Title: Cer with a 25:1 acyl chain

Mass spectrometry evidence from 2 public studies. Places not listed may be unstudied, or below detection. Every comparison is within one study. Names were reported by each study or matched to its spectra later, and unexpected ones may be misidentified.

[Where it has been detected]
• epididymal adipose tissue (Mus musculus)  1 study
• cerebral cortex (Mus musculus)  1 study
• liver (Mus musculus)  1 study
• skeletal muscle (Mus musculus)  1 study

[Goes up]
• aged (112 weeks) vs young (8 weeks), in cerebral cortex of male C57BL/6J mice: 2× (n=5)